Histone H1.1 (H1-1) in Bos taurus

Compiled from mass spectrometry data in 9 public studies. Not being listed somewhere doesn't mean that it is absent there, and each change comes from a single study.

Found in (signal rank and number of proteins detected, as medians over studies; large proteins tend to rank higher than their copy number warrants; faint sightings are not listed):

* anterior pituitary [rank 43 of 3800 (1 study)]
* oocytes [rank 120 of 560 (1 study)]
* cumulus cells [rank 240 of 2100 (1 study)]
* milk somatic cells [rank 320 of 1500 (1 study)]
* MDBK cells (Bos taurus with Caprine alphaherpesvirus 1) [rank 540 of 3100 (1 study)]
* rumen wall [rank 280 of 560 (1 study)]
* MDBK cells [rank 740 of 3100 (1 study)]
* rumen epithelium [rank 810 of 3000 (1 study)]
* granulosa cells [rank 1000 of 4100 (1 study)]
* myoblasts [rank 1600 of 4800 (1 study)]

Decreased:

* primary bovine myoblast lines derived from skeletal muscle and expanded in culture; conventional differentiation medium vs undifferentiated myoblasts in myoblast medium: 1.8× (n=2)